# Os01g0254900 protein (Os01g0254900), Oryza sativa

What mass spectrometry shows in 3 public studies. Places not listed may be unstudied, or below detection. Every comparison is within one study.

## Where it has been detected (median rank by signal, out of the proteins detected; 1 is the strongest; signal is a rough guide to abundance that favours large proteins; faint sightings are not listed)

  seed — no. 2200 of 6000 (1 study)
  seedling — no. 2600 of 4200 (1 study)
  leaf — no. 3700 of 7700 (2 studies, 3000 to 4400)

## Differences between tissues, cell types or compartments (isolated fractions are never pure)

  seed vs leaf [Oryza sativa]: 2.5x higher (n=3)